## CAB39 – Calcium-binding protein 39, Macaca mulatta [F6Y0R1]

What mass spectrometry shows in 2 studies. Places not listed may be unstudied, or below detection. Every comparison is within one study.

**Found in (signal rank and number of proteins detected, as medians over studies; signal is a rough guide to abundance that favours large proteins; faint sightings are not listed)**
- spleen: #980 of 6400 (1 study)
- seminal plasma: #650 of 1600 (1 study)
- hypothalamus: #1300 of 6100 (1 study)
- lung: #1300 of 6200 (1 study)
- thymus: #1400 of 6800 (1 study)
- superior temporal gyrus: #1300 of 6000 (1 study)
- supramarginal gyrus: #1500 of 6200 (1 study)
- pituitary gland: #1600 of 7200 (1 study)
- skin of back: #1500 of 5300 (1 study)
- stomach: #1700 of 6600 (1 study)
- kidney: #1600 of 5900 (1 study)
- skeletal muscle: #990 of 2000 (1 study)
- frontal pole: #1700 of 6000 (1 study)
- pancreas: #1700 of 5300 (1 study)
- hippocampus: #1900 of 5800 (1 study)
- femoral artery: #1500 of 3500 (1 study)
- cecum: #2200 of 6500 (1 study)
- fallopian tube: #2300 of 6400 (1 study)
- aortic arch: #2100 of 4800 (1 study)
- heart: #1800 of 3300 (1 study)
- thyroid gland: #2200 of 5000 (1 study)
- carotid artery: #2200 of 4500 (1 study)
- femoral vein: #2000 of 3300 (1 study)
- ileocecum: #2600 of 5300 (1 study)
- uterus: #2700 of 4800 (1 study)
- adrenal gland: #3300 of 7100 (1 study)
- ovary: #2700 of 4400 (1 study)
- duodenum: #3700 of 5900 (1 study)